== Chlamydomonas reinhardtii Uncharacterized protein (CHLRE_06g294950v5) ==

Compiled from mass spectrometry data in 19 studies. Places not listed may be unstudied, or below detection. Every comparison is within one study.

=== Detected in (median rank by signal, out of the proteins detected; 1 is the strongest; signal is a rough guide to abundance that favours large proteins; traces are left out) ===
cultured cells	rank 120 of 2300 (15 studies, middle half 88 to 180)

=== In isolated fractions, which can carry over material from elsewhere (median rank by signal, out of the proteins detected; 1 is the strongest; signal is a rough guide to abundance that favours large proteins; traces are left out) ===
cultured cells, thylakoids	rank 270 of 2200 (1 study)
cultured cells, thylakoid membranes	rank 230 of 1300 (1 study)
cultured cells, membranes	rank 460 of 1800 (1 study)

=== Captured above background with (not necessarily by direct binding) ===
uL5c-HA pull-down vs untagged control, both after 15 min at 40 °C, in anti-HA pull-downs of plastid ribosomes (uL5c-HA) from Chlamydomonas reinhardtii CC-1690 cells vs anti-HA pull-downs from Chlamydomonas reinhardtii CC-1690 cells without HA-tagged protein: 4.5-fold (n=3)